TCDM_04728 – Thioredoxin in Trypanosoma cruzi

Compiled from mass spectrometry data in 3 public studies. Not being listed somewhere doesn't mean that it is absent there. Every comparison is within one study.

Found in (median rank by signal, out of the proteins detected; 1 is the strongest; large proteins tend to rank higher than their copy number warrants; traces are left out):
- cultured cells — rank 480 of 3200 (3 studies, 260 to 890)
- cultured cells (Trypanosoma cruzi with Rattus norvegicus) — rank 650 of 3100 (1 study)
- cultured cells — rank 1100 of 1900 (1 study)

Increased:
- cell-derived trypomastigotes vs epimastigotes, in Trypanosoma cruzi Sylvio X10 cell culture-derived trypomastigotes from infected H9-C2 cardiomyocyte cultures vs Trypanosoma cruzi Sylvio X10 epimastigotes from axenic culture: 1.5× (n=4)

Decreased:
- metacyclic trypomastigotes vs epimastigotes, in Trypanosoma cruzi Sylvio X10 metacyclic trypomastigotes purified from culture vs Trypanosoma cruzi Sylvio X10 epimastigotes from axenic culture: 1.5× (n=4)